Escherichia coli Lipid A biosynthesis myristoyltransferase (lpxM)

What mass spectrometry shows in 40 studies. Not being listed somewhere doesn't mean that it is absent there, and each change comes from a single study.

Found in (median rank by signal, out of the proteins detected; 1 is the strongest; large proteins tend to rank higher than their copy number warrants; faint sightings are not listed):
cultured cells (Escherichia coli with Escherichia virus T7) [#940 of 2700 (1 study)]
biofilm [#920 of 2400 (1 study)]
cultured cells [#1100 of 2000 (33 studies, middle half 940 to 1200)]
cultured cells (Escherichia coli with Escherichia phage hildybeyeler) [#1200 of 2400 (1 study)]
cultured cells (Escherichia coli with Piromyces finnis) [#1000 of 1600 (1 study)]

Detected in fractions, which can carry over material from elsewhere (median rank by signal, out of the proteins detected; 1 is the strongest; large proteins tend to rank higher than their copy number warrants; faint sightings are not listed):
cultured cells, membrane vesicles, gradient fraction 4 [#330 of 2000 (1 study)]
cultured cells, membrane vesicles, gradient fraction 3 [#310 of 1600 (1 study)]
cultured cells, membrane vesicles, gradient fraction 5 [#370 of 2000 (1 study)]
cultured cells, insoluble fraction [#370 of 1900 (1 study)]
cultured cells, membrane vesicles, gradient fraction 6 [#460 of 2000 (1 study)]
cultured cells, membranes [#500 of 2000 (1 study)]
cultured cells, membrane vesicles, gradient fraction 7 [#590 of 2000 (1 study)]

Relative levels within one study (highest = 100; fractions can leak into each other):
fractions of cultured cells: membrane vesicles, gradient fraction 4 100, membrane vesicles, gradient fraction 3 92, membrane vesicles, gradient fraction 5 81, membrane vesicles, gradient fraction 2 62, down to membrane vesicles, gradient fraction 8 29
fractions of cultured cells: Tris/Triton X-100-soluble fraction 100

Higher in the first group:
periplasmic hGH production (Hbp signal peptide) vs empty vector, in Escherichia coli W3110 Δrha cells carrying a rhamnose-inducible expression vector, grown in LB: quantified only in Hbp-hGH (n=3)
nitroxoline-resistant mutant M1 vs wild type, in Escherichia coli ATCC 25922 grown to early stationary phase in Mueller-Hinton broth: 1.6x (n=4)
nitroxoline-resistant mutant M7 vs wild type, in Escherichia coli ATCC 25922 grown to early stationary phase in Mueller-Hinton broth: 1.6x (n=4)

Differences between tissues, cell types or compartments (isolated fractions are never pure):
Tris/Triton X-100-soluble fraction vs Tris-soluble fraction, in Escherichia coli K-12 MG1655 cells grown in LB to early stationary phase: quantified only in Triton-soluble (n=3)